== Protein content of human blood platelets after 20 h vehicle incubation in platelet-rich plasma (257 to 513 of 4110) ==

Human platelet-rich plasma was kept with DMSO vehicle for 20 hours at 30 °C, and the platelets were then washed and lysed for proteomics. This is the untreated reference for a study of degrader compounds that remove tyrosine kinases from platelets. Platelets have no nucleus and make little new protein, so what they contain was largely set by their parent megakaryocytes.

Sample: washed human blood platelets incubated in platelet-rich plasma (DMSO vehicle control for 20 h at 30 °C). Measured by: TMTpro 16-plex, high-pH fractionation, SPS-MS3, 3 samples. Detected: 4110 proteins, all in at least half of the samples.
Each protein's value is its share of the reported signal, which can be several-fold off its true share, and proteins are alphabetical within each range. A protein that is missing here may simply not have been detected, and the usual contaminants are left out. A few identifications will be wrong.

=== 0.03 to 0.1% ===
A0A140VJS3 (Testicular tissue protein Li 149); A0A140VJZ1 (Ubiquitin carboxyl-terminal hydrolase); A0A1L1UHR1 (Voltage-dependent anion-selective channel protein 1); A0A1U9X808 (LY6G6F); A0A384MTI6 (Vesicle-fusing ATPase); A0A384NKS6 (Clusterin); A8K3K1 (cDNA FLJ78096, highly similar to Homo sapiens actin, alpha, cardiac muscle (ACTC), mRNA); A8K916 (AP complex subunit beta); ABCC1 (ABC-type glutathione-S-conjugate transporter); ABCC4 (ATP-binding cassette sub-family C member 4); ACO1 (Cytoplasmic aconitate hydratase); ACO2 (Aconitate hydratase, mitochondrial); ACOX1 (Acyl-coenzyme A oxidase); ACTN4 (Actinin alpha 4 isoform 1); ACTR2 (Actin-related protein 2); ADCY6 (Adenylate cyclase type 6); AFG3L2 (Mitochondrial inner membrane m-AAA protease component AFG3L2); AK3 (GTP:AMP phosphotransferase AK3, mitochondrial); AMPD2 (AMP deaminase 2); ANGPT1 (Angiopoietin-1); ANK1 (Ankyrin-1); ANO6 (Anoctamin).
ANXA5 (Annexin A5); AP1M1 (Adaptor-related protein complex 1, mu 1 subunit, isoform CRA_a); ARFGEF1 (ADP-ribosylation factor guanine nucleotide-exchange factor 1(Brefeldin A-inhibited), isoform CRA_a); ARHGAP1 (Rho GTPase-activating protein 1); ARHGDIB (Rho GDP dissociation inhibitor (GDI) beta, isoform CRA_a); ARPC2 (Actin-related protein 2/3 complex subunit 2); ARRB1 (Beta-arrestin-1); ASAP1 (Arf-GAP with SH3 domain, ANK repeat and PH domain-containing protein 1); ASPH (Aspartyl/asparaginyl beta-hydroxylase); ATP1A1 (Sodium/potassium-transporting ATPase subunit alpha-1); ATP5PD (ATP synthase peripheral stalk subunit d, mitochondrial); ATP6V1A (V-type proton ATPase catalytic subunit A); B2R5U1 (Staphylococcal nuclease domain-containing protein); B2R7R5 (cDNA, FLJ93570, highly similar to Homo sapiens phosphoribosyl pyrophosphate synthetase-associated protein 2 (PRPSAP2), mRNA); B2R7T8 (F-actin-capping protein subunit beta); B2RCP1 (Guanylate cyclase); B3KML9 (Delta-tubulin); B3KQR6 (cDNA PSEC0090 fis, clone PLACE1001300, highly similar to Heparanase); B4DEA8 (cDNA FLJ56425, highly similar to Very-long-chain specific acyl-CoAdehydrogenase, mitochondrial); B4DJ30 (cDNA FLJ61290, highly similar to Neutral alpha-glucosidase AB); B4DTX4 (cDNA FLJ59756, highly similar to Ras GTPase-activating protein 1); B4DY96 (cDNA FLJ55769, highly similar to Trifunctional enzyme subunit beta, mitochondrial).
B4DZ87 (cDNA FLJ57240, highly similar to Mitochondrial proteins import receptor); B7ZAK9 (cDNA, FLJ79223, highly similar to Nucleosome assembly protein 1-like 4); BANK1 (B-cell scaffold protein with ankyrin repeats); C14orf166 (RNA transcription, translation and transport factor protein); CA2 (Carbonic anhydrase 2); CAD (Multifunctional protein CAD); CALU (Calumenin); CAST (Calpain inhibitor); CCT7 (T-complex protein 1 subunit eta); CD109 (CD109 antigen); CD2AP (CD2-associated protein); CD36 (Glycoprotein IIIb); CDC42 (Cell division control protein 42 homolog); CLIC4 (Chloride intracellular channel protein); CNST (Consortin); COPG2 (Coatomer subunit gamma-2); COPS2 (COP9 signalosome complex subunit 2); CORO1B (Coronin); COX4I1 (Cytochrome c oxidase subunit 4 isoform 1, mitochondrial); CRKL (Crk-like protein); CS (Citrate synthase); CSE1L (Exportin-2).
CUL2 (Cullin-2); CUL3 (Cullin-3); CYCS (Cytochrome c); CYLN2 (Cytoplasmic linker 2, isoform CRA_b); DAK (ATP-dependent dihydroxyacetone kinase); DBNL (Drebrin-like protein); DDB1 (DNA damage-binding protein 1); DENND2C (DENN domain-containing protein 2C); DENND3 (DENN domain-containing protein 3); DHX29 (ATP-dependent RNA helicase DHX29); DKFZp686E1899 (Uncharacterized protein DKFZp686E1899); DKFZP779L1558 (Uncharacterized protein); DMTN (Dematin); DNAJC3 (DnaJ homolog subfamily C member 3); DNM2 (Dynamin-2); DOCK5 (Dedicator of cytokinesis protein 5); DPYSL2 (Dihydropyrimidinase-related protein 2); DRIP4 (Dopamine receptor interacting protein 4); E5KLM1 (Dynamin-like 120 kDa protein, form S1); EEF1A1 (Elongation factor 1-alpha); EIF4G3 (Eukaryotic translation initiation factor 4 gamma 3); EIF5B (Eukaryotic translation initiation factor 5B).
EPRS1 (Bifunctional glutamate/proline--tRNA ligase); EPS15L1 (Epidermal growth factor receptor substrate 15-like 1); ERP29 (Endoplasmic reticulum resident protein 29); ESYT2 (Extended synaptotagmin-2); EXOC1 (Exocyst complex component 1, isoform CRA_a); FER (Tyrosine-protein kinase Fer); FH (Fumarate hydratase, mitochondrial); FHIP2A (FHF complex subunit HOOK interacting protein 2A); FYB (FYN binding protein (FYB-120/130), isoform CRA_b); GARS1 (Diadenosine tetraphosphate synthetase); GDI1 (Rab GDP dissociation inhibitor); GMPR (GMP reductase 1); GNAI2 (Guanine nucleotide-binding protein G(i) subunit alpha-2); GNAQ (Epididymis secretory sperm binding protein); GOLGB1 (Golgin subfamily B member 1); GPD2 (Glycerol-3-phosphate dehydrogenase, mitochondrial); GRB2 (Growth factor receptor-bound protein 2); GTPBP2 (GTP binding protein 2, isoform CRA_a); GUCY1A1 (Guanylate cyclase soluble subunit alpha-1); HARS1 (Histidine--tRNA ligase, cytoplasmic); hCG_1998851 (Flotillin); hCG_2001986 (HCG2001986, isoform CRA_a).
HCLS1 (Hematopoietic lineage cell-specific protein); HEL-S-165mP (Alcohol dehydrogenase); HEL-S-265 (Epididymis secretory protein Li 265); HEL-S-39 (Peptidyl-prolyl cis-trans isomerase); HEL-S-70p (5-aminoimidazole-4-carboxamide ribonucleotide formyltransferase); HPCAL1 (HPCAL1 protein); HSP90AB1 (Heat shock protein 90kDa alpha (Cytosolic), class B member 1, isoform CRA_a); HSPH1 (Heat shock 110 kDa protein); HTT (Huntingtin); INPP4B (Inositol polyphosphate 4-phosphatase type II); INPPL1 (Phosphatidylinositol 3,4,5-trisphosphate 5-phosphatase 2); IPO7 (Importin-7); IPO9 (Importin-9); IRAG1 (Inositol 1,4,5-triphosphate receptor-associated 1); ITIH4 (Inter-alpha (Globulin) inhibitor H4 (Plasma Kallikrein-sensitive glycoprotein)); KIF13B (Kinesin-like protein KIF13B); KIF2A (Kinesin-like protein); LAMA4 (Laminin, alpha 4, isoform CRA_b); LAP3 (Cytosol aminopeptidase); LASP1 (LIM and SH3 domain protein 1); LCP2 (Lymphocyte cytosolic protein 2); LIMA1 (LIM domain and actin-binding protein 1).
LONP1 (Lon protease homolog, mitochondrial); LRPPRC (Leucine-rich PPR motif-containing protein, mitochondrial); LRRFIP1 (Leucine rich repeat (In FLII) interacting protein 1, isoform CRA_c); MADD (MAP kinase-activating death domain protein); MAGED2 (Melanoma-associated antigen D2); MAN2A1 (Alpha-mannosidase 2); MANF (Mesencephalic astrocyte-derived neurotrophic factor); MAOB (Amine oxidase [flavin-containing] B); MAPK1 (Mitogen-activated protein kinase); MAPK14 (Mitogen-activated protein kinase 14); MAPKAPK2 (MAP kinase-activated protein kinase 2); MBNL1 (Muscleblind-like protein 1); MDH1 (Malate dehydrogenase, cytoplasmic); MDH2 (Malate dehydrogenase); ME2 (NAD-dependent malic enzyme, mitochondrial); MICAL1 (F-actin monooxygenase); MLEC (Malectin); MPP1 (55 kDa erythrocyte membrane protein); MPST (3-mercaptopyruvate sulfurtransferase); MTHFR (Methylenetetrahydrofolate reductase (NADPH)); MTMR12 (Myotubularin-related protein 12); MYL6 (Myosin light polypeptide 6).
NAPA (Alpha-soluble NSF attachment protein); NAPG (Gamma-soluble NSF attachment protein); NDUFS1 (Complex I-75kD); NHLRC2 (NHL repeat-containing protein 2); NID1 (Nidogen-1); NME1-NME2 (Nucleoside diphosphate kinase); NPEPPS (Aminopeptidase); NT5C3A (5'-nucleotidase); OGDH (2-oxoglutarate dehydrogenase complex component E1); OLA1 (Obg-like ATPase 1); OSBP (Oxysterol-binding protein 1); PACS1 (Phosphofurin acidic cluster sorting protein 1); PDLIM5 (PDZ and LIM domain 5, isoform CRA_c); PDLIM7 (PDZ and LIM domain protein 7); PECAM1 (Platelet endothelial cell adhesion molecule); PF4 (Platelet factor 4); PI4KA (Phosphatidylinositol 4-kinase alpha); PLAA (Phospholipase A-2-activating protein); PLCB2 (1-phosphatidylinositol 4,5-bisphosphate phosphodiesterase beta-2); PLG (Plasminogen); PLIN3 (Perilipin-3); PLXNB2 (Plexin-B2).
PPP1R12A (Protein phosphatase 1 regulatory subunit 12A); PRKAR1A (cAMP-dependent protein kinase type I-alpha regulatory subunit); PRKG1 (cGMP-dependent protein kinase 1); PSAP (Prosaposin); PSMC3 (26S proteasome regulatory subunit 6A); PSMC6 (26S proteasome regulatory subunit 10B); PSMD1 (26S proteasome non-ATPase regulatory subunit 1); PSMD12 (26S proteasome non-ATPase regulatory subunit 12); PSMD2 (26S proteasome non-ATPase regulatory subunit 2); PTGS1 (Prostaglandin G/H synthase 1); PTK2B (Protein-tyrosine kinase 2-beta); PTPN1 (Tyrosine-protein phosphatase non-receptor type); PTPN11 (Tyrosine-protein phosphatase non-receptor type 11); PTPRJ (Receptor-type tyrosine-protein phosphatase eta); Q53GX7 (Threonyl-tRNA synthetase); Q53HQ0 (Flotillin); Q59EX4 (Phospholipid-transporting ATPase); Q9Y3E8 (Glyoxalase domain-containing protein 4); RAB13 (RAB13 protein); RAB3GAP2 (Rab3 GTPase-activating protein non-catalytic subunit); RAB7A (Ras-related protein Rab-7a); RABEP1 (Rab GTPase-binding effector protein 1).
RABGAP1 (Rab GTPase-activating protein 1); RAP1GAP2 (Rap1 GTPase-activating protein 2); RAP1GDS1 (Rap1 GTPase-GDP dissociation stimulator 1); RARS1 (Arginine--tRNA ligase, cytoplasmic); RASA3 (Ras GTPase-activating protein 3); RASGRP2 (RAS guanyl-releasing protein 2); RELCH (RAB11-binding protein RELCH); RPN1 (Dolichyl-diphosphooligosaccharide--protein glycosyltransferase subunit 1); RPN2 (Dolichyl-diphosphooligosaccharide--protein glycosyltransferase subunit 2); RTN1 (Reticulon-1); RUFY1 (RUN and FYVE domain-containing protein 1); SAR1A (Small COPII coat GTPase SAR1A); SARS1 (Serine--tRNA ligase, cytoplasmic); SCYL2 (SCY1-like protein 2); SEC23A (Protein transport protein SEC23); SEC31A (Protein transport protein Sec31A); SELP (Selectin P (Granule membrane protein 140kDa, antigen CD62), isoform CRA_d); SEPTIN2 (Septin-2); SERPINA1 (Alpha-1-antitrypsin); SERPINB6 (Serpin B6); SKAP2 (Src kinase-associated phosphoprotein 2); SLC25A3 (Phosphate carrier protein, mitochondrial).
SNCA (Alpha-synuclein); SRC (Proto-oncogene tyrosine-protein kinase Src); STAT5A (Signal transducer and activator of transcription); STK10 (Serine/threonine-protein kinase 10); STK4 (Serine/threonine-protein kinase 4); SVIL (Supervillin); SYK (Tyrosine-protein kinase SYK); SYNCRIP (Heterogeneous nuclear ribonucleoprotein Q); TALDO1 (Transaldolase); TBCD (Tubulin-specific chaperone D); TBXAS1 (Thromboxane-A synthase); TCP1 (T-complex protein 1 subunit alpha); TGFB1I1 (Transforming growth factor beta 1 induced transcript 1, isoform CRA_a); TKT (Transketolase); TLN2 (Talin-2); TNPO1 (Transportin-1); TNS1 (TNS1 protein); TPT1 (Translationally-controlled tumor protein); TWF2 (Twinfilin-2); TXNDC5 (TXNDC5 protein); TXNRD1 (Thioredoxin reductase 1, cytoplasmic); TYMP (Thymidine phosphorylase).
UACA (Uveal autoantigen with coiled-coil domains and ankyrin repeats); UBA7 (Ubiquitin-like modifier-activating enzyme 7); UBASH3B (Ubiquitin-associated and SH3 domain-containing protein B); UBE1L2 (Ubiquitin-activating enzyme E1-like 2, isoform CRA_a); UBE2O ((E3-independent) E2 ubiquitin-conjugating enzyme); USO1 (General vesicular transport factor p115); USP14 (Ubiquitin carboxyl-terminal hydrolase 14); USP47 (Ubiquitin carboxyl-terminal hydrolase 47); USP9X (Ubiquitin carboxyl-terminal hydrolase 9X); VDAC2 (Outer mitochondrial membrane protein porin 2); VPS35 (Vacuolar protein sorting-associated protein 35); VWA5A (von Willebrand factor A domain-containing protein 5A); XPNPEP1 (Xaa-Pro aminopeptidase 1); YWHAG (14-3-3 protein gamma); YWHAQ (14-3-3 protein theta).